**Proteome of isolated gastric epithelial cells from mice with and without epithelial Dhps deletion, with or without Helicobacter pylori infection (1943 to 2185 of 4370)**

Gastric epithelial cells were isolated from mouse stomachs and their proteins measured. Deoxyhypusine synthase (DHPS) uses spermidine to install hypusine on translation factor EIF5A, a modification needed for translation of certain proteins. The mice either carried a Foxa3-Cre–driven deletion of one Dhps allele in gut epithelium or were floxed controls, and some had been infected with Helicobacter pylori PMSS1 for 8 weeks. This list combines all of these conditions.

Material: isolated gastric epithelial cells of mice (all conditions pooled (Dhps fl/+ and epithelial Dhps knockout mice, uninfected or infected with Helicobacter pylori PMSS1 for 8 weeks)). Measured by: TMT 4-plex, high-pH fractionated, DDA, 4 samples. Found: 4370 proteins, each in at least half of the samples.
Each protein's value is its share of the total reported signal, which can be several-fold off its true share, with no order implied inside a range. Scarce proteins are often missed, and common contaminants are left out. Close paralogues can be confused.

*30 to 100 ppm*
* Abhd2, Monoacylglycerol lipase ABHD2 [Q9QXM0]
* Acot8, Acyl-coenzyme A thioesterase 8 [P58137]
* Add3, Gamma-adducin [Q9QYB5]
* Adpgk, ADP-dependent glucokinase [Q8VDL4]
* Adsl, Adenylosuccinate lyase [P54822]
* Ahcyl1, S-adenosylhomocysteine hydrolase-like protein 1 [Q80SW1]
* Alg11, GDP-Man:Man(3)GlcNAc(2)-PP-Dol alpha-1,2-mannosyltransferase [Q3TZM9]
* Alg2, Alpha-1,3/1,6-mannosyltransferase ALG2 [Q9DBE8]
* Anpep, Aminopeptidase N [P97449]
* Ap1m1, AP-1 complex subunit mu-1 [P35585]
* Arfgap1, ADP-ribosylation factor GTPase-activating protein 1 [Q9EPJ9]
* Arhgap18, Rho GTPase-activating protein 18 [Q8K0Q5]
* Arhgap26, Rho GTPase-activating protein 26 [Q6ZQ82]
* Arih1, E3 ubiquitin-protein ligase ARIH1 [Q9Z1K5]
* Armc1, Armadillo repeat-containing protein 1 [Q9D7A8]
* Atp2c1, Calcium-transporting ATPase type 2C member 1 [Q80XR2]
* B2m, Beta-2-microglobulin [P01887]
* Bak1, Bcl-2 homologous antagonist/killer [O08734]
* Bcap29, B-cell receptor-associated protein 29 [Q61334]
* Ca3, Carbonic anhydrase 3 [P16015]
* Capg, Macrophage-capping protein [P24452]
* Capns1, Calpain small subunit 1 [O88456]
* Carmil1, F-actin-uncapping protein LRRC16A [Q6EDY6]
* Cars1, Cysteine--tRNA ligase, cytoplasmic [Q9ER72]
* Cav1, Caveolin-1 [P49817]
* Ccdc51, Mitochondrial potassium channel [Q3URS9]
* Cd2ap, CD2-associated protein [Q9JLQ0]
* Cd36, Platelet glycoprotein 4 [Q08857]
* Cd9, CD9 antigen [P40240]
* Cept1, Choline/ethanolaminephosphotransferase 1 [Q8BGS7]
* Cfl2, Cofilin-2 [P45591]
* Chchd2, Coiled-coil-helix-coiled-coil-helix domain-containing protein 2 [Q9D1L0]
* Chmp1a, Charged multivesicular body protein 1a [Q921W0]
* Cisd3, CDGSH iron-sulfur domain-containing protein 3, mitochondrial [B1AR13]
* Clcn3, H(+)/Cl(-) exchange transporter 3 [P51791]
* Clptm1l, Lipid scramblase CLPTM1L [Q8BXA5]
* Cnnm4, Metal transporter CNNM4 [Q69ZF7]
* Cog2, Conserved oligomeric Golgi complex subunit 2 [Q921L5]
* Cog7, Conserved oligomeric Golgi complex subunit 7 [Q3UM29]
* Cops5, COP9 signalosome complex subunit 5 [O35864]
* Coq3, Ubiquinone biosynthesis O-methyltransferase, mitochondrial [Q8BMS4]
* Coq4, Ubiquinone biosynthesis protein COQ4 homolog, mitochondrial [Q8BGB8]
* Coq8a, Atypical kinase COQ8A, mitochondrial [Q60936]
* Cr1l, Complement component receptor 1-like protein [Q64735]
* Creld2, Protein disulfide isomerase Creld2 [Q9CYA0]
* Cygb, Cytoglobin [Q9CX80]
* Cyp20a1, Cytochrome P450 20A1 [Q8BKE6]
* Dcakd, Dephospho-CoA kinase domain-containing protein [Q8BHC4]
* Dennd4c, DENN domain-containing protein 4C [A6H8H2]
* Dera, Deoxyribose-phosphate aldolase [Q91YP3]
* Dhrs7, Dehydrogenase/reductase SDR family member 7 [Q9CXR1]
* Dhrs7b, Dehydrogenase/reductase SDR family member 7B [Q99J47]
* Dhx29, ATP-dependent RNA helicase DHX29 [Q6PGC1]
* Diaph2, Protein diaphanous homolog 2 [O70566]
* Dnajb1, DnaJ homolog subfamily B member 1 [Q9QYJ3]
* Dnajc5, DnaJ homolog subfamily C member 5 [P60904]
* Dpp3, Dipeptidyl peptidase 3 [Q99KK7]
* Dync1i2, Cytoplasmic dynein 1 intermediate chain 2 [O88487]
* Dynll2, Dynein light chain 2, cytoplasmic [Q9D0M5]
* Echdc3, Enoyl-CoA hydratase domain-containing protein 3, mitochondrial [Q9D7J9]
* Ei24, Etoposide-induced protein 2.4 [Q61070]
* Eif4e, Eukaryotic translation initiation factor 4E [P63073]
* Elmod2, ELMO domain-containing protein 2 [Q8BGF6]
* Elovl1, Very long chain fatty acid elongase 1 [Q9JLJ5]
* Entpd5, Ectonucleoside triphosphate diphosphohydrolase 5 [Q9WUZ9]
* Epb41l2, Band 4.1-like protein 2 [O70318]
* Erlec1, Endoplasmic reticulum lectin 1 [Q8VEH8]
* Esrp1, Epithelial splicing regulatory protein 1 [Q3US41]
* Exoc2, Exocyst complex component 2 [Q9D4H1]
* Exoc3, Exocyst complex component 3 [Q6KAR6]
* Exoc7, Exocyst complex component 7 [O35250]
* Fam114a2, Protein FAM114A2 [Q8VE88]
* Fam83h, Protein FAM83H [Q148V8]
* Fam91a1, Protein FAM91A1 [Q3UVG3]
* Fbln5, Fibulin-5 [Q9WVH9]
* Fgd4, FYVE, RhoGEF and PH domain-containing protein 4 [Q91ZT5]
* Flad1, FAD synthase [Q8R123]
* Frk, Tyrosine-protein kinase FRK [Q922K9]
* Fuca1, Tissue alpha-L-fucosidase [Q99LJ1]
* G3bp2, Ras GTPase-activating protein-binding protein 2 [P97379]
* Galnt1, Polypeptide N-acetylgalactosaminyltransferase 1 [O08912]
* Gapvd1, GTPase-activating protein and VPS9 domain-containing protein 1 [Q6PAR5]
* Gclc, Glutamate--cysteine ligase catalytic subunit [P97494]
* Gkn3, Gastrokine-3 [Q9D0T7]
* Gne, Bifunctional UDP-N-acetylglucosamine 2-epimerase/N-acetylmannosamine kinase [Q91WG8]
* Gosr2, Golgi SNAP receptor complex member 2 [O35166]
* Grhpr, Glyoxylate reductase/hydroxypyruvate reductase [Q91Z53]
* Gsta3, Glutathione S-transferase A3 [P30115]
* H2-Ab1, H-2 class II histocompatibility antigen, A beta chain [P14483]
* H2bc21, Histone H2B type 2-E [Q64524]
* Hacd2, Very-long-chain (3R)-3-hydroxyacyl-CoA dehydratase 2 [Q9D3B1]
* Hars1, Histidine--tRNA ligase, cytoplasmic [Q61035]
* Heatr5b, HEAT repeat-containing protein 5B [Q8C547]
* Herc4, Probable E3 ubiquitin-protein ligase HERC4 [Q6PAV2]
* Hk2, Hexokinase-2 [O08528]
* Hmga1, High mobility group protein HMG-I/HMG-Y [P17095]
* Iah1, Isoamyl acetate-hydrolyzing esterase 1 homolog [Q9DB29]
* Igkc, Immunoglobulin kappa constant [P01837]
* Iscu, Iron-sulfur cluster assembly enzyme ISCU [Q9D7P6]
* Isoc2a, Isochorismatase domain-containing protein 2A [P85094]
* Itm2b, Integral membrane protein 2B [O89051]
* Itpa, Inosine triphosphate pyrophosphatase [Q9D892]
* Kgd4, Alpha-ketoglutarate dehydrogenase component 4 [Q9CQX8]
* Kpna1, Importin subunit alpha-5 [Q60960]
* Kpna3, Importin subunit alpha-4 [O35344]
* Kpna6, Importin subunit alpha-7 [O35345]
* Lad1, Ladinin-1 [P57016]
* Larp4, La-related protein 4 [Q8BWW4]
* Lclat1, Lysocardiolipin acyltransferase 1 [Q3UN02]
* Lemd2, LEM domain-containing protein 2 [Q6DVA0]
* Lipa, Lysosomal acid lipase/cholesteryl ester hydrolase [Q9Z0M5]
* Ltn1, E3 ubiquitin-protein ligase listerin [Q6A009]
* Lum, Lumican [P51885]
* Manf, Mesencephalic astrocyte-derived neurotrophic factor [Q9CXI5]
* Map2k2, Dual specificity mitogen-activated protein kinase kinase 2 [Q63932]
* Mat2a, S-adenosylmethionine synthase isoform type-2 [Q3THS6]
* Mbd2, Methyl-CpG-binding domain protein 2 [Q9Z2E1]
* Mbnl2, Muscleblind-like protein 2 [Q8C181]
* Mcee, Methylmalonyl-CoA epimerase, mitochondrial [Q9D1I5]
* Mfn1, Mitofusin-1 [Q811U4]
* Mindy1, Ubiquitin carboxyl-terminal hydrolase MINDY-1 [Q76LS9]
* Mmab, Corrinoid adenosyltransferase MMAB [Q9D273]
* Mrpl12, Large ribosomal subunit protein bL12m [Q9DB15]
* Mrpl13, Large ribosomal subunit protein uL13m [Q9D1P0]
* Mrpl4, Large ribosomal subunit protein uL4m [Q9DCU6]
* Mrpl41, Large ribosomal subunit protein mL41 [Q9CQN7]
* Mrpl44, Large ribosomal subunit protein mL44 [Q9CY73]
* Mrpl53, Large ribosomal subunit protein mL53 [Q9D1H8]
* Mrpl57, Large ribosomal subunit protein mL63 [Q9CQF8]
* Mrps28, Small ribosomal subunit protein bS1m [Q9CY16]
* Mrps30, Large ribosomal subunit protein mL65 [Q9D0G0]
* Msh2, DNA mismatch repair protein Msh2 [P43247]
* Mta3, Metastasis-associated protein MTA3 [Q924K8]
* Mtfp1, Mitochondrial fission process protein 1 [Q9CRB8]
* Mtif2, Translation initiation factor IF-2, mitochondrial [Q91YJ5]
* Mtmr9, Myotubularin-related protein 9 [Q9Z2D0]
* Mydgf, Myeloid-derived growth factor [Q9CPT4]
* Ndufv3, NADH dehydrogenase [ubiquinone] flavoprotein 3, mitochondrial [Q8BK30]
* Nhp2, H/ACA ribonucleoprotein complex subunit 2 [Q9CRB2]
* Nub1, NEDD8 ultimate buster 1 [P54729]
* Nup50, Nuclear pore complex protein Nup50 [Q9JIH2]
* Ogt, UDP-N-acetylglucosamine--peptide N-acetylglucosaminyltransferase 110 kDa subunit [Q8CGY8]
* Osbpl3, Oxysterol-binding protein-related protein 3 [Q9DBS9]
* Palld, Palladin [Q9ET54]
* Pcbd1, Pterin-4-alpha-carbinolamine dehydratase [P61458]
* Pdlim1, PDZ and LIM domain protein 1 [O70400]
* Pdlim7, PDZ and LIM domain protein 7 [Q3TJD7]
* Pes1, Pescadillo homolog [Q9EQ61]
* Pgm3, Phosphoacetylglucosamine mutase [Q9CYR6]
* Phf5a, PHD finger-like domain-containing protein 5A [P83870]
* Pi4k2a, Phosphatidylinositol 4-kinase type 2-alpha [Q2TBE6]
* Plin4, Perilipin-4 [O88492]
* Postn, Periostin [Q62009]
* Prdx4, Peroxiredoxin-4 [O08807]
* Prep, Prolyl endopeptidase [Q9QUR6]
* Psmb1, Proteasome subunit beta type-1 [O09061]
* Psmb5, Proteasome subunit beta type-5 [O55234]
* Ptdss1, Phosphatidylserine synthase 1 [Q99LH2]
* Ptpn1, Tyrosine-protein phosphatase non-receptor type 1 [P35821]
* Qrsl1, Glutamyl-tRNA(Gln) amidotransferase subunit A, mitochondrial [Q9CZN8]
* Rab9a, Ras-related protein Rab-9A [Q9R0M6]
* Rabac1, Prenylated Rab acceptor protein 1 [Q9Z0S9]
* Rabgap1, Rab GTPase-activating protein 1 [A2AWA9]
* Rad23b, UV excision repair protein RAD23 homolog B [P54728]
* Rbbp4, Histone-binding protein RBBP4 [Q60972]
* Rbm22, Pre-mRNA-splicing factor RBM22 [Q8BHS3]
* Rbmx, RNA-binding motif protein, X chromosome [Q9WV02]
* Rdh10, Retinol dehydrogenase 10 [Q8VCH7]
* Rdx, Radixin [P26043]
* Rigi, Antiviral innate immune response receptor RIG-I [Q6Q899]
* Rint1, RAD50-interacting protein 1 [Q8BZ36]
* Rmnd1, Required for meiotic nuclear division protein 1 homolog [Q8CI78]
* Rpf2, Ribosome production factor 2 homolog [Q9JJ80]
* Rpl22l1, Ribosomal protein eL22-like 1 [Q9D7S7]
* Rras2, Ras-related protein R-Ras2 [P62071]
* Sae1, SUMO-activating enzyme subunit 1 [Q9R1T2]
* Safb2, Scaffold attachment factor B2 [Q80YR5]
* Sccpdh, Saccharopine dehydrogenase-like oxidoreductase [Q8R127]
* Seh1l, Nucleoporin SEH1 [Q8R2U0]
* Sel1l, Protein sel-1 homolog 1 [Q9Z2G6]
* Serbp1, SERPINE1 mRNA-binding protein 1 [Q9CY58]
* Sgsm3, Small G protein signaling modulator 3 [Q8VCZ6]
* Sh3glb1, Endophilin-B1 [Q9JK48]
* Sirt5, NAD-dependent protein deacylase sirtuin-5, mitochondrial [Q8K2C6]
* Slc16a1, Monocarboxylate transporter 1 [P53986]
* Slc25a16, Solute carrier family 25 member 16 [Q8C0K5]
* Slc25a32, Solute carrier family 25 member 32 [Q8BMG8]
* Slc25a45, Solute carrier family 25 member 45 [Q8CFJ7]
* Slc35d1, Nucleotide sugar transporter SLC35D1 [A2AKQ0]
* Slc5a5, Sodium/iodide cotransporter [Q99PN0]
* Smpdl3a, Cyclic GMP-AMP phosphodiesterase SMPDL3A [P70158]
* Snrnp70, U1 small nuclear ribonucleoprotein 70 kDa [Q62376]
* Snw1, SNW domain-containing protein 1 [Q9CSN1]
* Snx27, Sorting nexin-27 [Q3UHD6]
* Snx5, Sorting nexin-5 [Q9D8U8]
* Soat1, Sterol O-acyltransferase 1 [Q61263]
* Son, Protein SON [Q9QX47]
* Spats2l, SPATS2-like protein [Q91WJ7]
* Spint2, Kunitz-type protease inhibitor 2 [Q9WU03]
* Spryd4, SPRY domain-containing protein 4 [Q91WK1]
* Srsf10, Serine/arginine-rich splicing factor 10 [Q9R0U0]
* Srsf5, Serine/arginine-rich splicing factor 5 [O35326]
* Srsf7, Serine/arginine-rich splicing factor 7 [Q8BL97]
* Ssr2, Translocon-associated protein subunit beta [Q9CPW5]
* St14, Suppressor of tumorigenicity 14 protein homolog [P56677]
* Strn, Striatin [O55106]
* Stx4, Syntaxin-4 [P70452]
* Sugt1, Protein SGT1 homolog [Q9CX34]
* Supt6h, Transcription elongation factor SPT6 [Q62383]
* Syt8, Synaptotagmin-8 [Q9R0N6]
* Tbc1d15, TBC1 domain family member 15 [Q9CXF4]
* Tbc1d8b, TBC1 domain family member 8B [A3KGB4]
* Tbl1x, F-box-like/WD repeat-containing protein TBL1X [Q9QXE7]
* Tgoln1, Trans-Golgi network integral membrane protein 1 [Q62313]
* Tmem11, Transmembrane protein 11, mitochondrial [Q8BK08]
* Tmem14c, Transmembrane protein 14C [Q9CQN6]
* Tmem205, Transmembrane protein 205 [Q91XE8]
* Tmem38b, Trimeric intracellular cation channel type B [Q9DAV9]
* Tmx4, Thioredoxin-related transmembrane protein 4 [Q8C0L0]
* Trabd, TraB domain-containing protein [Q99JY4]
* Trappc11, Trafficking protein particle complex subunit 11 [B2RXC1]
* Trappc3, Trafficking protein particle complex subunit 3 [O55013]
* Trip12, E3 ubiquitin-protein ligase TRIP12 [G5E870]
* Trnt1, CCA tRNA nucleotidyltransferase 1, mitochondrial [Q8K1J6]
* Tspan13, Tetraspanin-13 [Q9D8C2]
* Tubb3, Tubulin beta-3 chain [Q9ERD7]
* Tubb6, Tubulin beta-6 chain [Q922F4]
* Tvp23b, Golgi apparatus membrane protein TVP23 homolog B [Q9D8T4]
* Tyw1, S-adenosyl-L-methionine-dependent tRNA 4-demethylwyosine synthase TYW1 [Q8BJM7]
* Ube2h, Ubiquitin-conjugating enzyme E2 H [P62257]
* Unc45a, Protein unc-45 homolog A [Q99KD5]
* Usp47, Ubiquitin carboxyl-terminal hydrolase 47 [Q8BY87]
* Usp7, Ubiquitin carboxyl-terminal hydrolase 7 [Q6A4J8]
* Vamp7, Vesicle-associated membrane protein 7 [P70280]
* Vars2, Valine--tRNA ligase, mitochondrial [Q3U2A8]
* Vps33b, Vacuolar protein sorting-associated protein 33B [P59016]
* Vps45, Vacuolar protein sorting-associated protein 45 [P97390]
* Vps53, Vacuolar protein sorting-associated protein 53 homolog [Q8CCB4]
* Vti1b, Vesicle transport through interaction with t-SNAREs homolog 1B [O88384]
* Washc5, WASH complex subunit 5 [Q8C2E7]
* Wdr33, pre-mRNA 3' end processing protein WDR33 [Q8K4P0]
* Yars2, Tyrosine--tRNA ligase, mitochondrial [Q8BYL4]
* Zzef1, Zinc finger ZZ-type and EF-hand domain-containing protein 1 [Q5SSH7]